# Macaca mulatta CSPG5 (Chondroitin sulfate proteoglycan 5)

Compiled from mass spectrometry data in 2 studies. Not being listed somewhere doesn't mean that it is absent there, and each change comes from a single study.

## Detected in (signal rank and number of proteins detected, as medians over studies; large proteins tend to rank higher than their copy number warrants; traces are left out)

- cerebrospinal fluid; no. 390 of 750 (1 study)
- frontal pole; no. 2000 of 6000 (1 study)
- hippocampus; no. 2700 of 5800 (1 study)
- supramarginal gyrus; no. 2900 of 6200 (1 study)
- superior temporal gyrus; no. 3200 of 6000 (1 study)